**2-Methylbutyric acid**

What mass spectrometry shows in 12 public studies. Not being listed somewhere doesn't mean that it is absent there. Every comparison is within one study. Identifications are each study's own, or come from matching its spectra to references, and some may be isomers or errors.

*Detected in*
blood plasma (Homo sapiens)  2 studies
feces (Homo sapiens)  2 studies
blood serum (Homo sapiens)  2 studies
xenograft tumor (Homo sapiens with Mus musculus)  1 study
kidney (Mus musculus)  1 study
feces (Mus musculus)  1 study
feces (Mus musculus with Limosilactobacillus reuteri)  1 study
blood serum (Mus musculus)  1 study
feces (microbial community with Homo sapiens)  1 study

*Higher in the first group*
culture supernatant of Eggerthella lenta grown in defined EDM1 medium | 1 mM acetate vs no added acetate, strain AB8n2, 47.5 h | 4.3x (n=3)
culture supernatant of Eggerthella lenta grown in defined EDM1 medium | 10 mM acetate vs no added acetate, strain AB8n2, 47.5 h | 3.1x (n=3)